Toxoplasma gondii TGGT1_279420 (Tsp1 domain TSP12 (Precursor),related protein)

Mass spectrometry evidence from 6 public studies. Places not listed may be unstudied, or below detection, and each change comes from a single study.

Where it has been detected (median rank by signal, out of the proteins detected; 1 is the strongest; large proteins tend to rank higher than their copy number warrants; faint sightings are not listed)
  tachyzoites: rank 280 of 4400 (3 studies, 200 to 390)
  cultured cells: rank 410 of 2600 (1 study)

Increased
  cultured human cells; Toxoplasma gondii infection vs uninfected: quantified only in infected (n=6)

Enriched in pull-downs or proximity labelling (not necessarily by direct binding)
  anti-HA immunoprecipitations from Toxoplasma gondii tachyzoites; SDHB-HA pull-down vs QCR2-HA pull-down: 2.8-fold (n=4)